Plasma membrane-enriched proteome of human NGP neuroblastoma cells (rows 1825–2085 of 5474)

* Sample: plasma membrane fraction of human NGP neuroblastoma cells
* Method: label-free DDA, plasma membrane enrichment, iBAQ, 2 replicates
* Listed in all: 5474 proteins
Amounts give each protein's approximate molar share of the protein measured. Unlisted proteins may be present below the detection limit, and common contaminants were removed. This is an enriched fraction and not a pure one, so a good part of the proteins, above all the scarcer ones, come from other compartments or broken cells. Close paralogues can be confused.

1825. TMEM128 [49 ppm]
1826. PDRG1 [49 ppm]
1827. MRPL21 [49 ppm]
1828. GPS1 [49 ppm]
1829. SLC12A9 [49 ppm]
1830. DDB1 [48 ppm]
1831. SLC39A7 [48 ppm]
1832. NOP53 [48 ppm]
1833. FLYWCH2 [48 ppm]
1834. PSEN2 [48 ppm]
1835. AP1M1 [48 ppm]
1836. VTI1A [48 ppm]
1837. CHCHD3 [48 ppm]
1838. SH3GLB1 [48 ppm]
1839. NHERF1 [48 ppm]
1840. PNO1 [48 ppm]
1841. LMAN2L [48 ppm]
1842. TMEM94 [48 ppm]
1843. ACADM [48 ppm]
1844. MYO6 [48 ppm]
1845. SARM1 [48 ppm]
1846. ALDH16A1 [48 ppm]
1847. RBM25 [47 ppm]
1848. MCOLN1 [47 ppm]
1849. EIF2B3 [47 ppm]
1850. TOR1AIP2 [47 ppm]
1851. NDRG3 [47 ppm]
1852. RBM4/RBM4B [47 ppm]
1853. ACSL4 [47 ppm]
1854. SEZ6 [47 ppm]
1855. MICOS13 [47 ppm]
1856. SYNJ2BP [47 ppm]
1857. MLST8 [47 ppm]
1858. CUL3 [47 ppm]
1859. ORMDL3 [47 ppm]
1860. TXNDC17 [47 ppm]
1861. PRPF40A [47 ppm]
1862. CLCN6 [47 ppm]
1863. TOR1AIP1 [47 ppm]
1864. COPS3 [47 ppm]
1865. WDR3 [47 ppm]
1866. NRN1 [47 ppm]
1867. BMPR1B [47 ppm]
1868. FIP1L1 [47 ppm]
1869. KDM1A [47 ppm]
1870. UTP4 [46 ppm]
1871. ACTN1 [46 ppm]
1872. GRB2 [46 ppm]
1873. UTP23 [46 ppm]
1874. TSPAN15 [46 ppm]
1875. ROMO1 [46 ppm]
1876. ST6GALNAC3 [46 ppm]
1877. SNX6 [46 ppm]
1878. CYFIP1 [46 ppm]
1879. TEX10 [46 ppm]
1880. RAB9A [46 ppm]
1881. DYNC1LI2 [46 ppm]
1882. VPS16 [46 ppm]
1883. UGDH [46 ppm]
1884. HSPA14 [46 ppm]
1885. DSTN [46 ppm]
1886. PTP4A1 [45 ppm]
1887. NDUFS1 [45 ppm]
1888. CPSF3 [45 ppm]
1889. TPD52L2 [45 ppm]
1890. VEZT [45 ppm]
1891. PPP2R5E [45 ppm]
1892. PIGX [45 ppm]
1893. NDUFA9 [45 ppm]
1894. KLC1 [45 ppm]
1895. TOMM20 [45 ppm]
1896. ECH1 [45 ppm]
1897. EIF4A2 [45 ppm]
1898. MAN1B1 [45 ppm]
1899. TIMM44 [45 ppm]
1900. UTP15 [45 ppm]
1901. UBE2O [45 ppm]
1902. PARP16 [45 ppm]
1903. NTMT1 [45 ppm]
1904. NDC1 [45 ppm]
1905. NUBP1 [44 ppm]
1906. TBCD [44 ppm]
1907. POLE3 [44 ppm]
1908. ATP6AP1 [44 ppm]
1909. BCS1L [44 ppm]
1910. CDC16 [44 ppm]
1911. CTDNEP1 [44 ppm]
1912. XPNPEP1 [44 ppm]
1913. TIA1 [44 ppm]
1914. TBCE [44 ppm]
1915. PPP1R7 [44 ppm]
1916. YTHDF2 [44 ppm]
1917. EXOC4 [44 ppm]
1918. ACTR1B [44 ppm]
1919. MBD3 [44 ppm]
1920. LARP1 [44 ppm]
1921. CAMKK2 [44 ppm]
1922. MAVS [44 ppm]
1923. CXorf38 [44 ppm]
1924. NDUFB4 [44 ppm]
1925. MIA2 [44 ppm]
1926. SLC52A2 [43 ppm]
1927. ATP5IF1 [43 ppm]
1928. GINS3 [43 ppm]
1929. COA3 [43 ppm]
1930. FSD1 [43 ppm]
1931. CLNS1A [43 ppm]
1932. ALG10/ALG10B [43 ppm]
1933. TMCO1 [43 ppm]
1934. MVB12A [43 ppm]
1935. COX6C [43 ppm]
1936. TAOK1 [43 ppm]
1937. PHF10 [43 ppm]
1938. STX17 [43 ppm]
1939. MMS19 [43 ppm]
1940. XPO7 [43 ppm]
1941. CHGB [43 ppm]
1942. OCC1 [43 ppm]
1943. PRPF6 [43 ppm]
1944. FHL2 [43 ppm]
1945. IRGQ [43 ppm]
1946. LUC7L [42 ppm]
1947. PTPRF [42 ppm]
1948. TXNL1 [42 ppm]
1949. CTNNA2 [42 ppm]
1950. RRP12 [42 ppm]
1951. SLC39A11 [42 ppm]
1952. DLL3 [42 ppm]
1953. RBM22 [42 ppm]
1954. RBBP9 [42 ppm]
1955. SNTB2 [42 ppm]
1956. NIT2 [42 ppm]
1957. AP3S1 [42 ppm]
1958. ZC3H15 [42 ppm]
1959. PPP6C [42 ppm]
1960. DRAM2 [42 ppm]
1961. DNAJC2 [42 ppm]
1962. ATXN2L [42 ppm]
1963. TMOD2 [42 ppm]
1964. HNRNPUL1 [42 ppm]
1965. CLCN4 [42 ppm]
1966. ABHD17A [42 ppm]
1967. SHMT1 [41 ppm]
1968. HINT3 [41 ppm]
1969. ABI2 [41 ppm]
1970. RMC1 [41 ppm]
1971. GNL2 [41 ppm]
1972. PSIP1 [41 ppm]
1973. EIF2B1 [41 ppm]
1974. EMC4 [41 ppm]
1975. GPRIN1 [41 ppm]
1976. STAU1 [41 ppm]
1977. MOB1A/MOB1B [41 ppm]
1978. NDUFA12 [41 ppm]
1979. COX17 [41 ppm]
1980. THOC3 [41 ppm]
1981. TMEM181 [41 ppm]
1982. PPP3R1 [41 ppm]
1983. CHID1 [41 ppm]
1984. FERMT2 [41 ppm]
1985. IMPA1 [41 ppm]
1986. PGAP1 [41 ppm]
1987. H1-4 [40 ppm]
1988. TMED3 [40 ppm]
1989. PES1 [40 ppm]
1990. TRMT61A [40 ppm]
1991. NEU3 [40 ppm]
1992. NOC3L [40 ppm]
1993. UBQLN2 [40 ppm]
1994. ORMDL2 [40 ppm]
1995. BORCS5 [40 ppm]
1996. CCDC77 [40 ppm]
1997. NT5DC1 [40 ppm]
1998. BZW1 [40 ppm]
1999. RDX [40 ppm]
2000. CBX1 [40 ppm]
2001. MFSD12 [40 ppm]
2002. CHMP2A [40 ppm]
2003. LETM1 [40 ppm]
2004. TAF15 [40 ppm]
2005. DDC [40 ppm]
2006. NUBP2 [39 ppm]
2007. ATP2C1 [39 ppm]
2008. SURF6 [39 ppm]
2009. HSDL1 [39 ppm]
2010. PRPF38B [39 ppm]
2011. NUP43 [39 ppm]
2012. HSD17B11 [39 ppm]
2013. TIMM8A [39 ppm]
2014. SMIM20 [39 ppm]
2015. ELAVL4 [39 ppm]
2016. TCEA1 [39 ppm]
2017. UPF1 [39 ppm]
2018. CPSF4 [39 ppm]
2019. MZT1 [39 ppm]
2020. TTI2 [39 ppm]
2021. UBAC2 [39 ppm]
2022. CSDE1 [39 ppm]
2023. FLNC [39 ppm]
2024. NUP133 [39 ppm]
2025. NIP7 [39 ppm]
2026. GSK3A [39 ppm]
2027. SKP1 [39 ppm]
2028. ACIN1 [39 ppm]
2029. MAN1A1 [39 ppm]
2030. SARNP [39 ppm]
2031. ENSA [38 ppm]
2032. DDX46 [38 ppm]
2033. CUX1 [38 ppm]
2034. SMC2 [38 ppm]
2035. NUP107 [38 ppm]
2036. DDX47 [38 ppm]
2037. NOP10 [38 ppm]
2038. ACVR1B [38 ppm]
2039. GSTT2B/GSTT2 [38 ppm]
2040. GNAZ [38 ppm]
2041. DCLK1 [38 ppm]
2042. TDRKH [38 ppm]
2043. TMEM147 [38 ppm]
2044. DECR1 [38 ppm]
2045. ALG11 [38 ppm]
2046. EFNB1 [38 ppm]
2047. ESYT2 [38 ppm]
2048. IDH2 [38 ppm]
2049. TXNL4A [38 ppm]
2050. DAGLB [37 ppm]
2051. SCG3 [37 ppm]
2052. DUT [37 ppm]
2053. GAMT [37 ppm]
2054. SLC27A4 [37 ppm]
2055. ZW10 [37 ppm]
2056. SART3 [37 ppm]
2057. ITPA [37 ppm]
2058. PTDSS2 [37 ppm]
2059. TMT1A [37 ppm]
2060. RNF13 [37 ppm]
2061. TMX3 [37 ppm]
2062. SRPRA [37 ppm]
2063. RHOT2 [37 ppm]
2064. ANK2 [37 ppm]
2065. STXBP3 [37 ppm]
2066. PLPP3 [37 ppm]
2067. HIP1R [37 ppm]
2068. USO1 [37 ppm]
2069. CAPNS1 [37 ppm]
2070. SELENOT [37 ppm]
2071. CDK1 [37 ppm]
2072. POGLUT1 [37 ppm]
2073. SLC33A1 [37 ppm]
2074. EDC4 [37 ppm]
2075. LPGAT1 [37 ppm]
2076. RTN4R [36 ppm]
2077. RCL1 [36 ppm]
2078. DDX20 [36 ppm]
2079. POP7 [36 ppm]
2080. CSTB [36 ppm]
2081. IPO4 [36 ppm]
2082. DLST [36 ppm]
2083. NUP205 [36 ppm]
2084. BTN2A1 [36 ppm]
2085. TFG [36 ppm]